# Intracellular metabolites in human BT-474 breast cancer cells treated with the FASN inhibitor TVB-2640 versus vehicle

TVB-2640 (denifanstat) is a selective inhibitor of fatty acid synthase (FASN), the enzyme that condenses acetyl-CoA with malonyl-CoA to make palmitate. BT-474 breast cancer cells were exposed to 5 µM TVB-2640 or to DMSO vehicle for 24 h. Their intracellular metabolites were then measured by targeted HILIC tandem mass spectrometry in negative mode.

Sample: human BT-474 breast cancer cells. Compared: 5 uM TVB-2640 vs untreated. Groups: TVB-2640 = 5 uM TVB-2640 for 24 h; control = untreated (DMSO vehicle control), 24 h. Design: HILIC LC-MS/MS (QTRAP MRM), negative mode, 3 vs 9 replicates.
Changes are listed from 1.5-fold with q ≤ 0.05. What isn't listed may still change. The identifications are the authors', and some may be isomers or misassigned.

Of 53 compounds compared, 8 were higher and 9 lower in “TVB-2640” than in “control”.

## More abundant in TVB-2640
name,fold,replicates_agreeing
Malonic acid,1400×,3/3
Malonyl-CoA,31×,3/3
Succinic acid,12×,3/3
Acetyl-CoA,2×,3/3
Propionyl-CoA,1.9×,3/3
Uric acid,1.8×,3/3
Octanoyl-CoA,1.5×,3/3
Succinyl-CoA,1.5×,3/3

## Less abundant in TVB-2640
metabolite,fold,replicates_agreeing
Butyryl-CoA,14×,3/3
Palmitoyl-CoA,13×,3/3
Myristoyl-CoA,12×,3/3
Lauroyl-CoA,5.3×,3/3
Palmitoleoyl-CoA,4.6×,3/3
Oleoyl-CoA,2.9×,3/3
Cystine,2.6×,3/3
NADH,2.2×,3/3
Pyruvic acid,2.1×,3/3

Malonyl-CoA, the FASN substrate, rises about 31-fold. Malonic acid rises far more because it is barely detectable in control cells, and succinic acid also accumulates. Butyryl-, myristoyl- and palmitoyl-CoA drop more than tenfold, in line with blocked fatty acid synthesis.